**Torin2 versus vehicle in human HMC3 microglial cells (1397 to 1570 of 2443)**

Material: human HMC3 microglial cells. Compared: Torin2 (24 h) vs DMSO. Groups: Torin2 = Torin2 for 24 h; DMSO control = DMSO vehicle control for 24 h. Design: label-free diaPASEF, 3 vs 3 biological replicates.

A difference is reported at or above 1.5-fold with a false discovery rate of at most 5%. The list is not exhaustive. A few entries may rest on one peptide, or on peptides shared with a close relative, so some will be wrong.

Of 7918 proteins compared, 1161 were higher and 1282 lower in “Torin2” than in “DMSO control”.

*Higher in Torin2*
NFU1 (NFU1 iron-sulfur cluster scaffold homolog, mitochondrial): 1.7×, 3/3 agree, q=5e-05; COQ7 (NADPH-dependent 3-demethoxyubiquinone 3-hydroxylase, mitochondrial): 1.7×, 3/3 agree, q=0.0008; MGST3 (Glutathione S-transferase 3, mitochondrial): 1.7×, 3/3 agree, q=0.001; ATP1B3 (Sodium/potassium-transporting ATPase subunit beta-3): 1.7×, 3/3 agree, q=1e-05; ADAM17 (Disintegrin and metalloproteinase domain-containing protein 17): 1.7×, 3/3 agree, q=2e-05; SCAMP4 (Secretory carrier-associated membrane protein 4): 1.7×, 3/3 agree, q=8e-05; DHRS4 (Dehydrogenase/reductase SDR family member 4): 1.7×, 3/3 agree, q=4e-05; FAM3C (Protein FAM3C): 1.7×, 3/3 agree, q=9e-05; CHD2 (Chromodomain-helicase-DNA-binding protein 2): 1.7×, 3/3 agree, q=4e-05; SMIM13 (Small integral membrane protein 13): 1.7×, 3/3 agree, q=0.0002; NT5C3A (Cytosolic 5'-nucleotidase 3A): 1.7×, 3/3 agree, q=0.0001; CETN3 (Centrin-3): 1.7×, 3/3 agree, q=0.0007; YIPF4 (Protein YIPF4): 1.7×, 3/3 agree, q=3e-05.
DECR1 (2,4-dienoyl-CoA reductase [(3E)-enoyl-CoA-producing], mitochondrial): 1.7×, 3/3 agree, q=9e-05; MRPS22 (Small ribosomal subunit protein mS22): 1.7×, 3/3 agree, q=2e-05; NME6 (Nucleoside diphosphate kinase 6): 1.7×, 3/3 agree, q=0.0003; RAB6D/RAB6C (Ras-related protein Rab-6D): 1.7×, 3/3 agree, q=4e-05; IDH2 (Isocitrate dehydrogenase [NADP], mitochondrial): 1.7×, 3/3 agree, q=1e-05; MRPS6 (Small ribosomal subunit protein bS6m): 1.7×, 3/3 agree, q=1e-05; CPT2 (Carnitine O-palmitoyltransferase 2, mitochondrial): 1.7×, 3/3 agree, q=0.0001; FAM136A (Protein FAM136A): 1.7×, 3/3 agree, q=7e-05; TMEM97 (Sigma intracellular receptor 2): 1.7×, 3/3 agree, q=0.004; STX4 (Syntaxin-4): 1.7×, 3/3 agree, q=2e-05; RAP2B (Ras-related protein Rap-2b): 1.7×, 3/3 agree, q=2e-05; PYCR2 (Pyrroline-5-carboxylate reductase 2): 1.7×, 3/3 agree, q=3e-05; RRAGB (Ras-related GTP-binding protein B): 1.7×, 3/3 agree, q=0.0005.
NEB (Nebulin): 1.7×, 3/3 agree, q=0.0009; NIPSNAP2 (Protein NipSnap homolog 2): 1.7×, 3/3 agree, q=0.0002; NDUFA2 (NADH dehydrogenase [ubiquinone] 1 alpha subcomplex subunit 2): 1.7×, 3/3 agree, q=0.0002; MGAT2 (Alpha-1,6-mannosyl-glycoprotein 2-beta-N-acetylglucosaminyltransferase): 1.7×, 3/3 agree, q=7e-05; MRPL11 (Large ribosomal subunit protein uL11m): 1.7×, 3/3 agree, q=3e-05; MICAL2 ([F-actin]-monooxygenase MICAL2): 1.7×, 3/3 agree, q=3e-05; TSPAN9 (Tetraspanin-9): 1.7×, 3/3 agree, q=0.03; ATP11C (Phospholipid-transporting ATPase IG): 1.7×, 3/3 agree, q=0.0005; ORMDL3/ORMDL1 (ORM1-like protein 3): 1.7×, 3/3 agree, q=0.0002; EMC8 (ER membrane protein complex subunit 8): 1.7×, 3/3 agree, q=2e-05; TUFM (Elongation factor Tu, mitochondrial): 1.7×, 3/3 agree, q=2e-05; IFI16 (Gamma-interferon-inducible protein 16): 1.7×, 3/3 agree, q=0.005; COMTD1 (Catechol O-methyltransferase domain-containing protein 1): 1.7×, 3/3 agree, q=0.04.
DLST (Dihydrolipoyllysine-residue succinyltransferase component of 2-oxoglutarate dehydrogenase complex, mitochondrial): 1.7×, 3/3 agree, q=2e-05; NDUFS3 (NADH dehydrogenase [ubiquinone] iron-sulfur protein 3, mitochondrial): 1.7×, 3/3 agree, q=1e-05; NFIL3 (Nuclear factor interleukin-3-regulated protein): 1.7×, 3/3 agree, q=0.001; TGFB1 (Transforming growth factor beta-1 proprotein): 1.7×, 3/3 agree, q=0.0005; PXYLP1 (2-phosphoxylose phosphatase 1): 1.7×, 3/3 agree, q=0.04; MRPL30 (Large ribosomal subunit protein uL30m): 1.7×, 3/3 agree, q=2e-05; GPX1 (Glutathione peroxidase 1): 1.7×, 3/3 agree, q=2e-05; TSPYL2 (Testis-specific Y-encoded-like protein 2): 1.7×, 3/3 agree, q=0.003; YARS2 (Tyrosine--tRNA ligase, mitochondrial): 1.7×, 3/3 agree, q=3e-05; MRPL27 (Large ribosomal subunit protein bL27m): 1.7×, 3/3 agree, q=0.0001; PTCD3 (Small ribosomal subunit protein mS39): 1.7×, 3/3 agree, q=3e-05; PLGRKT (Plasminogen receptor (KT)): 1.7×, 3/3 agree, q=0.003; TOMM6 (Mitochondrial import receptor subunit TOM6 homolog): 1.7×, 3/3 agree, q=3e-05.
ACADVL (Very long-chain specific acyl-CoA dehydrogenase, mitochondrial): 1.7×, 3/3 agree, q=2e-05; RFNG (Beta-1,3-N-acetylglucosaminyltransferase radical fringe): 1.7×, 3/3 agree, q=0.03; ARMCX1 (Armadillo repeat-containing X-linked protein 1): 1.7×, 3/3 agree, q=0.0005; GPX7 (Glutathione peroxidase 7): 1.7×, 3/3 agree, q=0.002; DNER (Delta and Notch-like epidermal growth factor-related receptor): 1.7×, 3/3 agree, q=0.004; GZF1 (GDNF-inducible zinc finger protein 1): 1.7×, 3/3 agree, q=0.04; MTX2 (Metaxin-2): 1.7×, 3/3 agree, q=4e-05; KIF22 (Kinesin-like protein KIF22): 1.7×, 3/3 agree, q=2e-05; LAMTOR5 (Ragulator complex protein LAMTOR5): 1.7×, 3/3 agree, q=7e-05; TM7SF3 (Transmembrane 7 superfamily member 3): 1.7×, 3/3 agree, q=0.002; MYO19 (Unconventional myosin-XIX): 1.7×, 3/3 agree, q=0.0005; NGRN (Neugrin): 1.7×, 3/3 agree, q=0.0002; TOR1AIP2 (Torsin-1A-interacting protein 2): 1.7×, 3/3 agree, q=2e-05.
CAVIN3 (Caveolae-associated protein 3): 1.7×, 3/3 agree, q=0.0001; SLMAP (Sarcolemmal membrane-associated protein): 1.7×, 3/3 agree, q=6e-05; ATG5 (Autophagy protein 5): 1.7×, 3/3 agree, q=0.03; MIEF1 (Mitochondrial ribosome and complex I assembly factor AltMIEF1): 1.7×, 3/3 agree, q=0.0002; HINT2 (Adenosine 5'-monophosphoramidase HINT2): 1.7×, 3/3 agree, q=2e-05; ARMC10 (Armadillo repeat-containing protein 10): 1.7×, 3/3 agree, q=8e-05; RETREG2 (Reticulophagy regulator 2): 1.7×, 3/3 agree, q=7e-05; MRPL38 (Large ribosomal subunit protein mL38): 1.7×, 3/3 agree, q=2e-05; GRPEL1 (GrpE protein homolog 1, mitochondrial): 1.7×, 3/3 agree, q=2e-05; PGAM5 (Serine/threonine-protein phosphatase PGAM5, mitochondrial): 1.7×, 3/3 agree, q=2e-05; ACAD9 (Complex I assembly factor ACAD9, mitochondrial): 1.7×, 3/3 agree, q=2e-05; CD58 (Lymphocyte function-associated antigen 3): 1.7×, 3/3 agree, q=0.008; MTERF1 (Transcription termination factor 1, mitochondrial): 1.7×, 3/3 agree, q=0.03.
DIABLO (Diablo IAP-binding mitochondrial protein): 1.7×, 3/3 agree, q=6e-05; COA7 (Cytochrome c oxidase assembly factor 7): 1.7×, 3/3 agree, q=7e-05; TMEM177 (Transmembrane protein 177): 1.7×, 3/3 agree, q=0.002; TMUB1 (Transmembrane and ubiquitin-like domain-containing protein 1): 1.7×, 3/3 agree, q=0.02; RRAGC (Ras-related GTP-binding protein C): 1.7×, 3/3 agree, q=0.0003; RBM22 (Pre-mRNA-splicing factor RBM22): 1.7×, 3/3 agree, q=0.0002; NLRX1 (NLR family member X1): 1.7×, 3/3 agree, q=0.0009; BNIP1 (Vesicle transport protein SEC20): 1.7×, 3/3 agree, q=2e-05; CHCHD1 (Small ribosomal subunit protein mS37): 1.7×, 3/3 agree, q=0.0005.

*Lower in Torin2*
FOXP4 (Forkhead box protein P4): 1.8×, 3/3 agree, q=0.001; GMFB (Glia maturation factor beta): 1.8×, 3/3 agree, q=0.0005; FAU (Ubiquitin-like FUBI-ribosomal protein eS30 fusion protein): 1.8×, 3/3 agree, q=0.002; MATN2 (Matrilin-2): 1.8×, 3/3 agree, q=0.008; NXN (Nucleoredoxin): 1.8×, 3/3 agree, q=0.0007; DCTPP1 (dCTP pyrophosphatase 1): 1.8×, 3/3 agree, q=4e-05; TXLNG (Gamma-taxilin): 1.8×, 3/3 agree, q=0.004; ZNF597 (Zinc finger protein 597): 1.8×, 3/3 agree, q=0.02; PRMT5 (Protein arginine N-methyltransferase 5): 1.8×, 3/3 agree, q=0.0002; QKI (KH domain-containing RNA-binding protein QKI): 1.8×, 3/3 agree, q=3e-05; PPP4R3B/PPP4R3A (Serine/threonine-protein phosphatase 4 regulatory subunit 3B): 1.8×, 3/3 agree, q=0.001; FOXO3 (Forkhead box protein O3): 1.8×, 3/3 agree, q=0.03.
PRR3 (Proline-rich protein 3): 1.8×, 3/3 agree, q=4e-05; THBS3 (Thrombospondin-3): 1.8×, 3/3 agree, q=0.002; BCL10 (B-cell lymphoma/leukemia 10): 1.8×, 3/3 agree, q=0.02; RAPH1 (Ras-associated and pleckstrin homology domains-containing protein 1): 1.8×, 3/3 agree, q=0.005; COPS3 (COP9 signalosome complex subunit 3): 1.8×, 3/3 agree, q=3e-05; EPM2A (Laforin, isoform 9): 1.8×, 3/3 agree, q=0.0007; PXN (Paxillin): 1.8×, 3/3 agree, q=6e-05; CCDC8 (Coiled-coil domain-containing protein 8): 1.8×, 3/3 agree, q=0.004; TGM2 (Protein-glutamine gamma-glutamyltransferase 2): 1.8×, 3/3 agree, q=0.0003; PAPSS1 (Bifunctional 3'-phosphoadenosine 5'-phosphosulfate synthase 1): 1.8×, 3/3 agree, q=0.001; PUS7 (Pseudouridylate synthase 7 homolog): 1.8×, 3/3 agree, q=0.003; CFL1/CFL2 (Cofilin-1): 1.8×, 3/3 agree, q=0.0003.
ADD1 (Alpha-adducin): 1.8×, 3/3 agree, q=7e-05; GLA (Alpha-galactosidase A): 1.8×, 3/3 agree, q=0.0002; GALNS (N-acetylgalactosamine-6-sulfatase): 1.8×, 3/3 agree, q=0.005; ACLY (ATP-citrate synthase): 1.8×, 3/3 agree, q=1e-05; HEBP2 (Heme-binding protein 2): 1.8×, 3/3 agree, q=0.004; SDHAF2 (Succinate dehydrogenase assembly factor 2, mitochondrial): 1.8×, 3/3 agree, q=7e-05; LRRC8B (Volume-regulated anion channel subunit LRRC8B): 1.8×, 3/3 agree, q=0.02; PPP1R7 (Protein phosphatase 1 regulatory subunit 7): 1.8×, 3/3 agree, q=0.001; CMTR1 (Cap-specific mRNA (nucleoside-2'-O-)-methyltransferase 1): 1.8×, 3/3 agree, q=0.0005; DBR1 (Lariat debranching enzyme): 1.8×, 3/3 agree, q=0.003; IRS1 (Insulin receptor substrate 1): 1.8×, 3/3 agree, q=0.0008; RPS28 (Small ribosomal subunit protein eS28): 1.8×, 3/3 agree, q=0.0001.
RPS3A (Small ribosomal subunit protein eS1): 1.8×, 3/3 agree, q=3e-05; LOXL1 (Lysyl oxidase homolog 1): 1.8×, 3/3 agree, q=8e-05; ANXA1 (Annexin A1): 1.7×, 3/3 agree, q=4e-05; RPE (Ribulose-phosphate 3-epimerase): 1.7×, 3/3 agree, q=0.004; NCAPH2 (Condensin-2 complex subunit H2): 1.7×, 3/3 agree, q=0.003; NTMT1 (N-terminal Xaa-Pro-Lys N-methyltransferase 1): 1.7×, 3/3 agree, q=2e-05; ADSL (Adenylosuccinate lyase): 1.7×, 3/3 agree, q=0.0002; TNKS1BP1 (182 kDa tankyrase-1-binding protein): 1.7×, 3/3 agree, q=6e-05; SNAPIN (SNARE-associated protein Snapin): 1.7×, 3/3 agree, q=3e-05; GMPPA (Mannose-1-phosphate guanylyltransferase regulatory subunit alpha): 1.7×, 3/3 agree, q=0.001; TAF8 (Transcription initiation factor TFIID subunit 8): 1.7×, 3/3 agree, q=0.0004; KIF14 (Kinesin-like protein KIF14): 1.7×, 3/3 agree, q=0.0005.
FBLIM1 (Filamin-binding LIM protein 1): 1.7×, 3/3 agree, q=0.0003; VPS53 (Vacuolar protein sorting-associated protein 53 homolog): 1.7×, 3/3 agree, q=0.005; MAD1L1 (Mitotic spindle assembly checkpoint protein MAD1): 1.7×, 3/3 agree, q=0.001; LTV1 (Protein LTV1 homolog): 1.7×, 3/3 agree, q=0.0006; NEDD8 (Ubiquitin-like protein NEDD8): 1.7×, 3/3 agree, q=0.0003; PSME4 (Proteasome activator complex subunit 4): 1.7×, 3/3 agree, q=0.03; DSG2 (Desmoglein-2): 1.7×, 3/3 agree, q=3e-05; DHPS (Deoxyhypusine synthase): 1.7×, 3/3 agree, q=0.003; CCDC6 (Coiled-coil domain-containing protein 6): 1.7×, 3/3 agree, q=0.0008; TAGLN (Transgelin): 1.7×, 3/3 agree, q=1e-05; RALBP1 (RalA-binding protein 1): 1.7×, 3/3 agree, q=0.0002; MAP4K5 (Mitogen-activated protein kinase kinase kinase kinase 5): 1.7×, 3/3 agree, q=0.008.
EGLN1 (Egl nine homolog 1): 1.7×, 3/3 agree, q=0.0005; ALDOC (Fructose-bisphosphate aldolase C): 1.7×, 3/3 agree, q=0.001; CDKN2A (Cyclin-dependent kinase inhibitor 2A): 1.7×, 3/3 agree, q=7e-05; CHD1L (Chromodomain-helicase-DNA-binding protein 1-like): 1.7×, 3/3 agree, q=0.004; DNAH5 (Dynein axonemal heavy chain 5): 1.7×, 3/3 agree, q=0.0002; SBF2 (Myotubularin-related protein 13): 1.7×, 3/3 agree, q=0.0003; CAST (Calpastatin): 1.7×, 3/3 agree, q=0.0001; RBPMS (RNA-binding protein with multiple splicing): 1.7×, 3/3 agree, q=5e-05; SSH3 (Protein phosphatase Slingshot homolog 3): 1.7×, 3/3 agree, q=0.02; PDCD2L (Programmed cell death protein 2-like): 1.7×, 3/3 agree, q=0.002; TRAPPC1 (Trafficking protein particle complex subunit 1): 1.7×, 3/3 agree, q=0.05; YPEL5 (Protein yippee-like 5): 1.7×, 3/3 agree, q=0.03.
SHCBP1 (SHC SH2 domain-binding protein 1): 1.7×, 3/3 agree, q=0.0002; MAP3K20 (Mitogen-activated protein kinase kinase kinase 20): 1.7×, 3/3 agree, q=0.007; NSFL1C (NSFL1 cofactor p47): 1.7×, 3/3 agree, q=0.0003; EFHD1 (EF-hand domain-containing protein D1): 1.7×, 3/3 agree, q=8e-05; MAGI1 (Membrane-associated guanylate kinase, WW and PDZ domain-containing protein 1): 1.7×, 3/3 agree, q=0.003; RPL29 (Large ribosomal subunit protein eL29): 1.7×, 3/3 agree, q=0.0003; CTNNAL1 (Alpha-catulin): 1.7×, 3/3 agree, q=0.01; HMCES (Abasic site processing protein HMCES): 1.7×, 3/3 agree, q=0.03; SH3GL1 (Endophilin-A2): 1.7×, 3/3 agree, q=0.0002; MCTS1 (Malignant T-cell-amplified sequence 1): 1.7×, 3/3 agree, q=0.0004; CHORDC1 (Cysteine and histidine-rich domain-containing protein 1): 1.7×, 3/3 agree, q=0.0002; GPI (Glucose-6-phosphate isomerase): 1.7×, 3/3 agree, q=2e-05.
POLR1D (DNA-directed RNA polymerases I and III subunit RPAC2): 1.7×, 3/3 agree, q=9e-05; UBE2D1/UBE2D3/UBE2D2 (Ubiquitin-conjugating enzyme E2 D1): 1.7×, 3/3 agree, q=1e-05; GSE1 (Genetic suppressor element 1): 1.7×, 3/3 agree, q=0.01.